## Chlorocebus sabaeus A0A0D9RMR7 Pyruvate kinase

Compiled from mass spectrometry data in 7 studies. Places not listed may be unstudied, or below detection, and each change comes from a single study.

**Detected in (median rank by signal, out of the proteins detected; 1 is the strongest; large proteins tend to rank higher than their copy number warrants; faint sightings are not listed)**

Vero E6 cells (Chlorocebus sabaeus with Severe acute respiratory syndrome coronavirus 2)	rank 48 of 2900 (6 studies, 17 to 2800)
COS-7 cells	rank 310 of 7900 (1 study)
Vero E6 cells	rank 1500 of 5100 (2 studies, 520 to 2500)